Title: Escherichia coli torC (Cytochrome c-type protein TorC) [P33226]

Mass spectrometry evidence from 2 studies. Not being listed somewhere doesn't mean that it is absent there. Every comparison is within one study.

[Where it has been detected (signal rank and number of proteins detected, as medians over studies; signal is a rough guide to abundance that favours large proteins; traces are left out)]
- biofilm — no. 1200 of 1800 (1 study)

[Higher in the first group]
- tusA deletion vs wild type [Escherichia coli BW25113 cells grown anaerobically in LB with nitrate]: quantified only in ΔtusA (n=3)

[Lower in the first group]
- 2,2'-dipyridyl (iron chelation) vs no chelator, in tusA deletion [Escherichia coli BW25113 cells grown anaerobically in LB with nitrate]: 7.2× (n=3)